## Homo sapiens Beta-1,3-N-acetylglucosaminyltransferase radical fringe (RFNG)

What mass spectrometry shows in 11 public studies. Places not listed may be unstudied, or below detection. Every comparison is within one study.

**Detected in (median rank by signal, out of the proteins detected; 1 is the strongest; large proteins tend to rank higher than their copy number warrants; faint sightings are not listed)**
- induced pluripotent stem cells; rank 5100 of 8000 (1 study)
- HepG2 cells; rank 5600 of 8200 (1 study)

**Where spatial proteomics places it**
- Golgi apparatus, including endosome and lysosome; MCF7 cells
- golgi apparatus; HEK293 cells

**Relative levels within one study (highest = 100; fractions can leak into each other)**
- T47D cells 100, HCC1143 cells 75, MDA-MB-157 cells 69, CAL-51 cells 67, down to MCF7 cells 47
- PEER cells 100, MOLT-17 cells 87, BE-13 cells 82, Kasumi-10 cells 82, down to COG-LL-402h cells 32

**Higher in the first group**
- high-abundance-protein-depleted serum from adult humans; COVID-19 patients vs healthy controls: 1.4-fold (n=7)
- human HMC3 microglial cells; narciclasine (24 h) vs DMSO: 2.1-fold (n=3)
- human HMC3 microglial cells; Torin2 (24 h) vs DMSO: 1.7-fold (n=3)
- in vitro differentiated human SGBS adipocytes; rosiglitazone vs DMSO (8 days): 1.7-fold (n=3)
- in vitro differentiated human SGBS adipocytes; 10 µM TCBPA vs DMSO (8 days): 1.9-fold (n=4)
- human VCaP prostate cancer cells after 2 days in hormone-deprived medium; 1 nM R1881 for 28 h vs DMSO: 1.6-fold (n=3)

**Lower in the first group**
- early-stage non-small cell lung cancer tumours; large cell neuroendocrine carcinoma vs adenocarcinoma: 1.3-fold (n=10)